Title: Rattus norvegicus P4ha3 (Isoform of Q6W3E9, Prolyl 4-hydroxylase subunit alpha-3)

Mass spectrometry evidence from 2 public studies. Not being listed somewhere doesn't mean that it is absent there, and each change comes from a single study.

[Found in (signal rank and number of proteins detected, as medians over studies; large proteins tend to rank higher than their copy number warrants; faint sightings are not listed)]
bone marrow mesenchymal stromal cells — rank 1400 of 7300 (1 study)

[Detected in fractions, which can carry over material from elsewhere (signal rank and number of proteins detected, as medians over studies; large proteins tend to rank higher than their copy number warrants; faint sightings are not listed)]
L6 myoblasts, membranes — rank 1100 of 6200 (1 study)

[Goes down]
membrane-enriched fraction of rat L6 myoblast cell line differentiated into myotubes; 1 day of differentiation vs undifferentiated myoblasts: 1.4× (n=3)
membrane-enriched fraction of rat L6 myoblast cell line differentiated into myotubes; 3 days of differentiation vs undifferentiated myoblasts: 2.7× (n=3)
membrane-enriched fraction of rat L6 myoblast cell line differentiated into myotubes; 7-day myotubes vs undifferentiated myoblasts: 4.6× (n=3)